# CCR4-NOT transcription complex subunit 7 (ccf-1), Caenorhabditis elegans

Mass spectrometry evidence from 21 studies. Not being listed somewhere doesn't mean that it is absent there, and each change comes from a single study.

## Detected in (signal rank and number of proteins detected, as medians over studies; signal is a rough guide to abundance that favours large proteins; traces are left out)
- embryo: #880 of 1900 (1 study)
- gonad: #1300 of 2500 (1 study)
- whole body: #2200 of 5200 (6 studies, 1900 to 3200)
- whole animal: #2400 of 5000 (3 studies, 1700 to 2700)
- gravid adult: #2000 of 3400 (1 study)
- whole organism: #2300 of 4500 (5 studies, 1600 to 2700)
- young adult: #2800 of 5200 (2 studies, 2600 to 2900)
- larva: #2300 of 3300 (1 study)
- L4 larva: #3700 of 6000 (1 study)

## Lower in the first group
- day 6 vs day 0, wild type [insoluble protein aggregates from Caenorhabditis elegans]: 1.6x (n=3)

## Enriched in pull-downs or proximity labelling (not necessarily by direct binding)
- GCN-1 pull-down vs N2 control [GFP-Trap pull-downs from Caenorhabditis elegans]: quantified only in GCN-1 IP (n=3)

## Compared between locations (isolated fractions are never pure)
- gonad vs intestine, single-worm tissue [Caenorhabditis elegans]: 9x higher (n=6)